Title: CEQORH Chloroplast envelope quinone oxidoreductase homolog in Arabidopsis thaliana [Q9SV68]

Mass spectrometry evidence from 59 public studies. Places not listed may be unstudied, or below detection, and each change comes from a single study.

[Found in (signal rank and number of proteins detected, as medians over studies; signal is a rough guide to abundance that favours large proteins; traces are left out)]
dry seed  #370 of 2800 (1 study)
seed  #270 of 1400 (3 studies, 140 to 390)
cell suspension culture  #780 of 4800 (1 study)
whole plant  #1000 of 4600 (5 studies, 890 to 1900)
leaf trichomes  #510 of 940 (1 study)
leaf  #890 of 2600 (11 studies, middle half 810 to 1100)
seedling  #1300 of 4300 (17 studies, middle half 970 to 1700)
rosette  #1200 of 3800 (3 studies, 490 to 1700)
seedling (Arabidopsis thaliana with Actinacidiphila cocklensis)  #1200 of 2400 (1 study)
seedling (Arabidopsis thaliana with Actinacidiphila bryophytorum)  #1200 of 2400 (1 study)
cultured cells  #1600 of 3500 (3 studies, 1400 to 2400)
shoot  #1800 of 4400 (5 studies, 870 to 2900)
root  #2100 of 5700 (6 studies, 790 to 3300)
leaf epidermis (Arabidopsis thaliana with Fusarium graminearum)  #2200 of 3600 (1 study)
leaf epidermis  #2300 of 3700 (1 study)

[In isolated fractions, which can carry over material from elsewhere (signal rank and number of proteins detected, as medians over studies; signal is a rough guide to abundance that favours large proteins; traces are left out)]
cultured cells, clathrin-coated vesicles  #460 of 3400 (1 study)
leaf, membranes  #410 of 2600 (1 study)
seed, monosomes  #650 of 6300 (1 study)
chloroplasts  #540 of 3700 (1 study)
cell suspension culture, soluble fraction  #750 of 6000 (1 study)
seed, polysomes  #710 of 5300 (1 study)
leaf, thylakoid membranes  #500 of 2000 (1 study)
shoot, thylakoids  #600 of 2600 (1 study)

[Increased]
rosette leaves of hydroponically grown Arabidopsis thaliana Col-0 plants | iron deficiency vs control | 1.6x (n=4)
rosette leaves of hydroponically grown Arabidopsis thaliana Col-0 plants | simultaneous copper and iron deficiency vs control | 1.9x (n=4)
seeds of Arabidopsis thaliana accession Cvi-0 vs seeds of Arabidopsis thaliana accession Col-0 | Cvi-0 vs Col-0, imbibed seeds, monosomal fraction | 2.5x (n=3)
seeds of Arabidopsis thaliana accession Cvi-0 vs seeds of Arabidopsis thaliana accession Col-0 | Cvi-0 vs Col-0, imbibed seeds, polysomal fraction | 2x (n=3)
Arabidopsis thaliana cell suspension cultures | light-grown vs dark-grown | 2.1x (n=4)

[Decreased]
dry seeds of Arabidopsis thaliana | YFP-AFP2 overexpression vs dwa1 dwa2 double mutant, both in dwa1 dwa2 background | 1.6x (n=3)
seeds of Arabidopsis thaliana Col-0 | 26 h vs 6 h after imbibition | 1.7x (n=3)
seeds of Arabidopsis thaliana Col-0 | 48 h vs 26 h after imbibition | 2.2x (n=3)
seeds of Arabidopsis thaliana Col-0 | 72 h vs 48 h after imbibition | 1.6x (n=3)
seeds of Arabidopsis thaliana accession Col-0 | imbibed (48 h) vs after-ripened seeds, monosomal fraction | 4.4x (n=3)
seeds of Arabidopsis thaliana accession Col-0 | imbibed (48 h) vs freshly harvested seeds, polysomal fraction | 4x (n=3)
Arabidopsis thaliana Col-0 plants | nitrogen starvation vs control with nitrogen | 2.2x (n=4)
Arabidopsis thaliana plants | carbon starvation vs control with carbon, in atg5 knockout | 23x (n=4)
Arabidopsis thaliana plants | nitrogen starvation vs control with nitrogen, in atg5 knockout | 2.5x (n=4)

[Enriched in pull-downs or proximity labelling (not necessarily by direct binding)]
streptavidin pull-downs from roots of Arabidopsis thaliana seedlings fed biotin | CASP1-TurboID vs cytosolic TurboID | 6x (n=3)
anti-GFP pull-downs from three-week-old Arabidopsis thaliana plants | SWP73B-YFP pull-down vs YFP-only control | 3.1x (n=6)
anti-GFP pull-downs from three-week-old Arabidopsis thaliana plants | SWI3D-YFP pull-down vs YFP-only control | 2.3x (n=3)